Title: Felis catus RPL22 Large ribosomal subunit protein eL22

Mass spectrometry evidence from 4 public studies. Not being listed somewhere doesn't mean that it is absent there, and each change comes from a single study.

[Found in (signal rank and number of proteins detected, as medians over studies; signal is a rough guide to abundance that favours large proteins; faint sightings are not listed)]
connective tissue	#150 of 1800 (1 study)
skeletal muscle	#260 of 2100 (1 study)
oocytes	#860 of 3200 (1 study)
blood serum	#670 of 1600 (1 study)
renal medulla	#1200 of 2400 (1 study)
renal cortex	#1300 of 2600 (1 study)